Serine/threonine-protein phosphatase 2A 56 kDa regulatory subunit beta isoform (Ppp2r5b), Rattus norvegicus [Q80W83]

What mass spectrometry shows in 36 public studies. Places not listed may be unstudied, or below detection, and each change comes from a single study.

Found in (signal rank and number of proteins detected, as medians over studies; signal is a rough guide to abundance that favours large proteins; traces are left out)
- lateral septum; no. 880 of 3800 (1 study)
- cerebellum molecular layer; no. 1200 of 5100 (1 study)
- cerebellar white matter; no. 1400 of 4900 (1 study)
- trigeminal ganglion; no. 1400 of 4800 (1 study)
- spinal cord; no. 1600 of 4900 (3 studies, 1200 to 2800)
- PC12 cells; no. 1500 of 3900 (1 study)
- cortical neurons; no. 1500 of 3300 (2 studies, 970 to 2000)
- INS-1E cells; no. 2800 of 10000 (1 study)
- frontal cortex; no. 2200 of 5800 (2 studies, 1400 to 2900)
- nucleus accumbens; no. 2200 of 5900 (2 studies, 1800 to 2600)
- brain; no. 1700 of 3300 (6 studies, 850 to 2200)
- testis; no. 1600 of 2900 (1 study)
- hippocampus; no. 2200 of 5200 (6 studies, 990 to 2900)
- submandibular gland; no. 2400 of 4700 (1 study)
- bone marrow mesenchymal stromal cells; no. 3000 of 7300 (1 study)
- astrocytes; no. 2200 of 3700 (1 study)
- oligodendrocyte precursor cells; no. 2100 of 3400 (1 study)
- kidney; no. 2800 of 5400 (2 studies, 2000 to 3600)
- cultured neuronal cells; no. 3300 of 6300 (1 study)
- cerebral cortex; no. 2600 of 3900 (1 study)
- medial amygdala; no. 2900 of 4500 (1 study)
- neurointermediate lobe of pituitary; no. 4100 of 7800 (1 study)
- lung; no. 3700 of 6400 (2 studies, 1500 to 6000)
- heart; no. 4200 of 6700 (1 study)

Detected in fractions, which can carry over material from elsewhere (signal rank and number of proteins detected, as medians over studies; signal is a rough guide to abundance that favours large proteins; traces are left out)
- INS-1E cells, cytoplasm; no. 1500 of 6800 (1 study)

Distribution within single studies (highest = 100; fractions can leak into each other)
- brain 100, lung 25, testis 23, heart 19, down to spleen 8
- fractions of INS-1E cells: cytoplasm 100, whole 38, nucleus 20, membranes 9

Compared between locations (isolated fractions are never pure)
- cytoplasm vs total lysate [Rattus norvegicus INS-1E cells]: 2x higher (n=3)
- membrane fraction vs total lysate [Rattus norvegicus INS-1E cells]: 5.3x lower (n=3)
- nucleus vs total lysate [Rattus norvegicus INS-1E cells]: 1.9x lower (n=3)
- liver vs brain [Rattus norvegicus]: 9.4x lower (n=8, technical repeats)